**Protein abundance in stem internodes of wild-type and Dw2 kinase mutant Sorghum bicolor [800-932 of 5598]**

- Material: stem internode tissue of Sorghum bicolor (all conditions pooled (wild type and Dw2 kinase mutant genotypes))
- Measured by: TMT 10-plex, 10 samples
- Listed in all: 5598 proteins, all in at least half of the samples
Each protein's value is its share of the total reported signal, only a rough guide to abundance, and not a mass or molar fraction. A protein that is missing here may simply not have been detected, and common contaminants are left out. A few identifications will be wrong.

id,protein,share (%)
Sobic.002G343600.1,"Arabidopsis Leucine-rich repeat (LRR) family protein Rice polygalacturonase inhibitor 1 precursor, putative, expressed",0.032
Sobic.004G000500.1,"Arabidopsis HSP70-interacting protein 1 Rice tetratricopeptide repeat domain containing protein, expressed",0.032
Sobic.001G131600.1,Arabidopsis Rice expressed protein,0.032
Sobic.003G350400.1,"Arabidopsis Pathogenesis-related thaumatin superfamily protein Rice thaumatin, putative, expressed",0.032
Sobic.006G275800.1,"Arabidopsis isopropylmalate dehydrogenase 2 Rice dehydrogenase, putative, expressed",0.032
Sobic.007G023400.4,"Arabidopsis succinate dehydrogenase 2-2 Rice succinate dehydrogenase iron-sulfur subunit 2,mitochondrial precursor, putative, expressed",0.032
Sobic.010G255000.1,"Arabidopsis leucine-rich repeat/extensin 1 Rice retrotransposon protein, putative, unclassified, expressed",0.032
Sobic.007G224100.1,"Arabidopsis Chaperone protein htpG family protein Rice heat shock protein, putative, expressed",0.032
Sobic.007G226100.1,"Arabidopsis general regulatory factor 2 Rice 14-3-3 protein, putative, expressed",0.031
Sobic.001G433700.1,,0.031
Sobic.010G029400.1,"Arabidopsis N-terminal nucleophile aminohydrolases (Ntn hydrolases) superfamily protein Rice peptidase, T1 family, putative, expressed",0.031
Sobic.005G180800.1,"Arabidopsis phosducin-like protein 3 homolog Rice thioredoxin domain-containing protein 9, putative, expressed",0.031
Sobic.010G181600.2,"Arabidopsis Transducin/WD40 repeat-like superfamily protein Rice WD domain, G-beta repeat domain containing protein, expressed",0.031
Sobic.001G244600.1,"Arabidopsis kinase interacting (KIP1-like) family protein Rice KIP1, putative, expressed",0.031
Sobic.003G230600.1,"Arabidopsis XH/XS domain-containing protein Rice transcription factor X1, putative, expressed",0.031
Sobic.003G077900.1,"Arabidopsis AAA-type ATPase family protein Rice vacuolar protein sorting-associating protein 4B, putative, expressed",0.031
Sobic.006G010600.1,"Arabidopsis peptidylprolyl cis/trans isomerase, NIMA-interacting 1 Rice peptidyl-prolyl cis-trans isomerase, putative, expressed",0.031
Sobic.003G087000.1,"Arabidopsis Protein of unknown function DUF2359, transmembrane Rice expressed protein",0.031
Sobic.009G189400.1,"Arabidopsis sulfite reductase Rice ferredoxin--nitrite reductase, putative, expressed",0.031
Sobic.006G245400.1,"Arabidopsis P450 reductase 2 Rice NADPH reductase, putative, expressed",0.031
Sobic.002G309400.1,"Arabidopsis NAD-dependent malic enzyme 1 Rice NAD-dependent malic enzyme, mitochondrial precursor, putative, expressed",0.031
Sobic.008G039900.1,"Arabidopsis glycine decarboxylase P-protein 2 Rice glycine dehydrogenase, putative, expressed",0.031
Sobic.008G051000.1,"Arabidopsis magnesium chelatase i2 Rice magnesium-chelatase subunit chlI, chloroplast precursor, putative, expressed",0.031
Sobic.010G230700.1,"Arabidopsis Ribosomal L27e protein family Rice 60S ribosomal protein L27-3, putative, expressed",0.031
Sobic.003G405900.1,"Arabidopsis translocase outer membrane 20-2 Rice mitochondrial import receptor subunit TOM20, putative, expressed",0.031
Sobic.007G018300.1,"Arabidopsis 60S acidic ribosomal protein family Rice 60S acidic ribosomal protein, putative, expressed",0.031
Sobic.006G139000.1,"Arabidopsis Phosphoenolpyruvate carboxylase family protein Rice carboxyvinyl-carboxyphosphonate phosphorylmutase, putative, expressed",0.031
Sobic.004G061900.1,"Arabidopsis SAD1/UNC-84 domain protein 2 Rice Sad1 / UNC-like C-terminal domain containing protein, putative, expressed",0.031
Sobic.001G154100.1,"Arabidopsis DNAJ homologue 2 Rice chaperone protein dnaJ, putative, expressed",0.031
Sobic.007G208300.1,"Arabidopsis Peptidase M20/M25/M40 family protein Rice peptidase, putative, expressed",0.031
Sobic.002G402700.1,"Arabidopsis glutamate synthase 1 Rice ferredoxin-dependent glutamate synthase, chloroplast precursor, putative, expressed",0.031
Sobic.002G111200.1,"Arabidopsis indole-3-butyric acid response 1 Rice dehydrogenase/reductase SDR family member 2, putative, expressed",0.03
Sobic.003G219400.2,"Arabidopsis RNA-binding (RRM/RBD/RNP motifs) family protein Rice RNA recognition motif containing protein, putative, expressed",0.03
Sobic.002G300700.4,"Arabidopsis Cyclophilin-like peptidyl-prolyl cis-trans isomerase family protein Rice peptidyl-prolyl cis-trans isomerase, putative, expressed",0.03
Sobic.003G045600.6,"Arabidopsis Pyridoxal phosphate (PLP)-dependent transferases superfamily protein Rice aminotransferase, classes I and II, domain containing protein, expressed",0.03
Sobic.007G188600.1,"Arabidopsis glycyl-tRNA synthetase / glycine--tRNA ligase Rice tRNA synthetase class II core domain containing protein, expressed",0.03
Sobic.010G255100.2,"Arabidopsis Aldolase superfamily protein Rice delta-aminolevulinic acid dehydratase, chloroplast precursor, putative, expressed",0.03
Sobic.002G329600.1,"Arabidopsis photosystem II subunit Q-2 Rice oxygen evolving enhancer protein 3 domain containing protein, expressed",0.03
Sobic.008G033600.1,"Arabidopsis Pyruvate kinase family protein Rice pyruvate kinase, putative, expressed",0.03
Sobic.002G419100.1,"Arabidopsis eukaryotic translation initiation factor 2 beta subunit Rice eukaryotic translation initiation factor 2 subunit beta, putative, expressed",0.03
Sobic.003G308200.2,Arabidopsis little nuclei4 Rice expressed protein,0.03
Sobic.004G063600.1,"Arabidopsis Vacuolar import/degradation, Vid27-related protein Rice CYPRO4, putative, expressed",0.03
Sobic.009G242400.1,"Arabidopsis Ribosomal protein L7Ae/L30e/S12e/Gadd45 family protein Rice ribosomal protein L7Ae, putative, expressed",0.03
Sobic.002G217200.1,"Arabidopsis Cysteine proteinases superfamily protein Rice oryzain gamma chain precursor, putative, expressed",0.03
Sobic.002G220200.2,"Arabidopsis 10-formyltetrahydrofolate synthetase Rice formate--tetrahydrofolate ligase, putative, expressed",0.03
Sobic.001G421700.1,"Arabidopsis Oxysterol-binding family protein Rice oxysterol-binding protein, putative, expressed",0.03
Sobic.009G101100.1,"Arabidopsis SEC14 cytosolic factor family protein / phosphoglyceride transfer family protein Rice patellin protein, putative, expressed",0.03
Sobic.009G034700.6,"Arabidopsis aspartic proteinase A1 Rice retrotransposon protein, putative, SINE subclass, expressed",0.03
Sobic.006G247800.1,"Arabidopsis Peroxidase superfamily protein Rice peroxidase precursor, putative, expressed",0.03
Sobic.004G341200.2,"Arabidopsis glutathione-disulfide reductase Rice glutathione reductase, putative, expressed",0.03
Sobic.001G452900.1,"Arabidopsis O-Glycosyl hydrolases family 17 protein Rice glucan endo-1,3-beta-glucosidase precursor, putative, expressed",0.03
Sobic.010G094500.2,"Arabidopsis HSP20-like chaperones superfamily protein Rice CS domain containing protein, putative, expressed",0.03
Sobic.002G330500.1,"Arabidopsis isopentenyl pyrophosphate:dimethylallyl pyrophosphate isomerase 2 Rice hydrolase, NUDIX family, domain containing protein, expressed",0.03
Sobic.003G119400.1,"Arabidopsis purin-rich alpha 1 Rice PUR ALPHA-1, putative, expressed",0.03
Sobic.004G261500.1,"Arabidopsis Phosphoribosyltransferase family protein Rice phosphoribosyl transferase, putative, expressed",0.03
Sobic.006G257001.1,"Arabidopsis Transport protein particle (TRAPP) component Rice transport protein particle component, Bet3, domain containing protein, expressed",0.029
Sobic.001G071800.4,"Arabidopsis Sugar isomerase (SIS) family protein Rice glucose-6-phosphate isomerase, putative, expressed",0.029
Sobic.001G397000.1,"Arabidopsis L-Aspartase-like family protein Rice argininosuccinate lyase, putative, expressed",0.029
Sobic.006G268900.1,Arabidopsis Clathrin light chain protein Rice expressed protein,0.029
Sobic.003G049800.1,"Arabidopsis Alba DNA/RNA-binding protein Rice protein of unknown function domain containing protein, expressed",0.029
Sobic.002G392700.1,"Arabidopsis xylulose kinase-2 Rice FGGY family of carbohydrate kinases, putative, expressed",0.029
Sobic.010G156100.1,"Arabidopsis GDSL-like Lipase/Acylhydrolase superfamily protein Rice GDSL-like lipase/acylhydrolase, putative, expressed",0.029
Sobic.005G157200.1,"Arabidopsis prefoldin 2 Rice prefoldin subunit, putative, expressed",0.029
Sobic.001G435800.1,"Arabidopsis Calcium-binding EF-hand family protein Rice calcium-binding EF hand family protein, putative, expressed",0.029
Sobic.009G151800.1,"Arabidopsis polypyrimidine tract-binding protein 3 Rice polypyrimidine tract-binding protein, putative, expressed",0.029
Sobic.009G112600.1,"Arabidopsis UDP-xylose synthase 4 Rice NAD dependent epimerase/dehydratase family domain containing protein, expressed",0.029
Sobic.007G087000.1,"Arabidopsis Galactose mutarotase-like superfamily protein Rice aldose 1-epimerase, putative, expressed",0.029
Sobic.008G118800.1,Arabidopsis Rice expressed protein,0.029
Sobic.004G356300.1,Arabidopsis pentatricopeptide repeat 336 Rice expressed protein,0.029
Sobic.003G099300.1,Arabidopsis decapping 5 Rice expressed protein,0.029
Sobic.002G257200.1,"Arabidopsis uridine kinase-like 2 Rice uridine/cytidine kinase-like 1, putative, expressed",0.029
Sobic.007G137600.1,"Arabidopsis malate dehydrogenase Rice lactate/malate dehydrogenase, putative, expressed",0.029
Sobic.003G436700.1,"Arabidopsis RNA binding Plectin/S10 domain-containing protein Rice 40S ribosomal protein S10, putative, expressed",0.029
Sobic.001G542500.2,"Arabidopsis glucan synthase-like 8 Rice 1,3-beta-glucan synthase component domain containing protein, expressed",0.029
Sobic.003G021500.2,"Arabidopsis sodium/calcium exchanger family protein / calcium-binding EF hand family protein Rice sodium/calcium exchanger protein, putative, expressed",0.029
Sobic.008G053200.1,"Arabidopsis fructose-bisphosphate aldolase 2 Rice fructose-bisphospate aldolase isozyme, putative, expressed",0.029
Sobic.003G029600.1,"Arabidopsis Coatomer, alpha subunit Rice coatomer alpha subunit, putative, expressed",0.029
Sobic.001G335500.1,"Arabidopsis Nuclear transport factor 2 (NTF2) family protein with RNA binding (RRM-RBD-RNP motifs) domain Rice RNA-binding protein-like, putative, expressed",0.029
Sobic.009G229600.1,"Arabidopsis golgin candidate 5 Rice tRNA-binding arm, putative, expressed",0.029
Sobic.005G110541.1,"Arabidopsis haloacid dehalogenase-like hydrolase family protein Rice haloacid dehalogenase-like hydrolase family protein, putative, expressed",0.029
Sobic.003G273400.1,"Arabidopsis myristoyl-CoA:protein N-myristoyltransferase Rice glycylpeptide N-tetradecanoyltransferase 1, putative, expressed",0.029
Sobic.002G218500.1,"Arabidopsis phospholipid:diacylglycerol acyltransferase Rice lecithine cholesterol acyltransferase, putative, expressed",0.029
Sobic.009G045800.1,"Arabidopsis Amino acid dehydrogenase family protein Rice bifunctional protein folD, putative, expressed",0.029
Sobic.003G401400.1,"Arabidopsis glycine-rich RNA-binding protein 2 Rice RNA recognition motif containing protein, putative, expressed",0.029
Sobic.004G006700.1,"Arabidopsis Tetratricopeptide repeat (TPR)-like superfamily protein Rice tetratricopeptide repeat domain containing protein, expressed",0.029
Sobic.003G238500.1,"Arabidopsis Lactate/malate dehydrogenase family protein Rice lactate/malate dehydrogenase, putative, expressed",0.029
Sobic.003G209000.2,"Arabidopsis Mitochondrial ATP synthase subunit G protein Rice mitochondrial ATP synthase g subunit family protein, putative, expressed",0.029
Sobic.002G223500.1,"Arabidopsis Pyridoxal phosphate (PLP)-dependent transferases superfamily protein Rice asparate aminotransferase, putative, expressed",0.029
Sobic.006G114800.1,"Arabidopsis RAB GTPase homolog B1C Rice ras-related protein, putative, expressed",0.029
Sobic.001G426600.1,"Arabidopsis SH3 domain-containing protein Rice SH3 domain containing protein, expressed",0.028
Sobic.003G085900.1,"Arabidopsis alpha-xylosidase 1 Rice glycosyl hydrolase, family 31, putative, expressed",0.028
Sobic.001G485600.1,"Arabidopsis cobalt ion binding Rice DAG protein, chloroplast precursor, putative, expressed",0.028
Sobic.001G011200.1,"Arabidopsis basic transcription factor 3 Rice transcription factor BTF3, putative, expressed",0.028
Sobic.001G099100.1,"Arabidopsis glycosyl hydrolase 9A1 Rice endoglucanase, putative, expressed",0.028
Sobic.003G197200.1,"Arabidopsis ACC oxidase 1 Rice 1-aminocyclopropane-1-carboxylate oxidase protein, putative, expressed",0.028
Sobic.006G278500.2,"Arabidopsis GMP synthase (glutamine-hydrolyzing), putative / glutamine amidotransferase, putative Rice class I glutamine amidotransferase, putative, expressed",0.028
Sobic.010G224800.1,"Arabidopsis Sec14p-like phosphatidylinositol transfer family protein Rice patellin-5, putative, expressed",0.028
Sobic.008G153400.1,"Arabidopsis ureidoglycolate amidohydrolase Rice peptidase, putative, expressed",0.028
Sobic.009G052200.1,"Arabidopsis lipoamide dehydrogenase 1 Rice dihydrolipoyl dehydrogenase, putative, expressed",0.028
Sobic.004G223800.1,"Arabidopsis Tetratricopeptide repeat (TPR)-like superfamily protein Rice membrane-associated salt-inducible protein like, putative, expressed",0.028
Sobic.008G135000.1,"Arabidopsis Ribosomal protein L2 family Rice 60S ribosomal protein L8, putative, expressed",0.028
Sobic.007G079300.1,"Arabidopsis 26S proteasome regulatory complex, non-ATPase subcomplex, Rpn2/Psmd1 subunit Rice proteasome/cyclosome repeat containing protein, expressed",0.028
Sobic.001G116600.1,"Arabidopsis receptor-like kinase 1 Rice inactive receptor kinase At2g26730 precursor, putative, expressed",0.028
Sobic.001G519800.1,"Arabidopsis glyceraldehyde-3-phosphate dehydrogenase B subunit Rice glyceraldehyde-3-phosphate dehydrogenase, putative, expressed",0.028
Sobic.001G416800.1,"Arabidopsis histone H2A 12 Rice Core histone H2A/H2B/H3/H4 domain containing protein, putative, expressed",0.028
Sobic.002G195700.1,"Arabidopsis cinnamyl alcohol dehydrogenase 9 Rice dehydrogenase, putative, expressed",0.028
Sobic.005G175100.1,"Arabidopsis P-loop containing nucleoside triphosphate hydrolases superfamily protein Rice DEAD-box ATP-dependent RNA helicase, putative, expressed",0.028
Sobic.004G325600.1,"Arabidopsis serine/arginine-rich 22 Rice RNA recognition motif containing protein, expressed",0.028
Sobic.002G263800.1,"Arabidopsis 20S proteasome beta subunit G1 Rice peptidase, T1 family, putative, expressed",0.028
Sobic.008G100100.1,"Arabidopsis cell division cycle 5 Rice MYB family transcription factor, putative, expressed",0.028
Sobic.006G256600.1,Arabidopsis plastoglobulin 34kD Rice expressed protein,0.028
Sobic.003G314700.1,Arabidopsis Vps51/Vps67 family (components of vesicular transport) protein Rice expressed protein,0.027
Sobic.002G317300.1,"Arabidopsis calmodulin-domain protein kinase 9 Rice CAMK_CAMK_like.33 - CAMK includes calcium/calmodulin depedent protein kinases, expressed",0.027
Sobic.002G087000.1,"Arabidopsis N-terminal nucleophile aminohydrolases (Ntn hydrolases) superfamily protein Rice peptidase, T1 family, putative, expressed",0.027
Sobic.001G156100.1,"Arabidopsis ornithine-delta-aminotransferase Rice aminotransferase, putative, expressed",0.027
Sobic.009G193850.1,"Arabidopsis Rice regulator of ribonuclease, putative, expressed",0.027
Sobic.010G223400.1,Arabidopsis conserved oligomeric Golgi complex component-related / COG complex component-related Rice expressed protein,0.027
Sobic.001G518400.1,"Arabidopsis Calcium-binding EF hand family protein Rice EF hand family protein, putative, expressed",0.027
Sobic.003G401000.1,"Arabidopsis Adaptin family protein Rice adaptin, putative, expressed",0.027
Sobic.001G033100.1,Arabidopsis NAD(P)-binding Rossmann-fold superfamily protein Rice expressed protein,0.027
Sobic.001G279900.1,"Arabidopsis calmodulin-binding receptor-like cytoplasmic kinase 3 Rice wall-associated receptor kinase-like 20 precursor, putative, expressed",0.027
Sobic.004G313200.1,"Arabidopsis O-Glycosyl hydrolases family 17 protein Rice glucan endo-1,3-beta-glucosidase precursor, putative, expressed",0.027
Sobic.003G208300.1,"Arabidopsis Pentatricopeptide repeat (PPR) superfamily protein Rice PPR repeat domain containing protein, putative, expressed",0.027
Sobic.002G276600.1,"Arabidopsis glycosyl hydrolase 9B7 Rice endoglucanase, putative, expressed",0.027
Sobic.001G446400.1,"Arabidopsis Leucine-rich receptor-like protein kinase family protein Rice receptor protein kinase CLAVATA1 precursor, putative, expressed",0.027
Sobic.009G218000.1,"Arabidopsis Rice VIP1 protein, putative, expressed",0.027
Sobic.001G394400.1,"Arabidopsis phytochrome B Rice phytochrome B, putative, expressed",0.027
Sobic.009G014600.1,"Arabidopsis alpha/beta-Hydrolases superfamily protein Rice phospholipase, putative, expressed",0.027
Sobic.003G074900.1,Arabidopsis Rice expressed protein,0.027
Sobic.001G532100.1,"Arabidopsis 26S proteasome, regulatory subunit Rpn7",0.027
Sobic.003G402600.1,"Arabidopsis small ubiquitin-like modifier 1 Rice ubiquitin family domain containing protein, expressed",0.027
Sobic.009G118900.2,Arabidopsis Protein of unknown function (DUF810) Rice expressed protein,0.027
Sobic.K041900.1,Arabidopsis COP1-interacting protein-related Rice expressed protein,0.027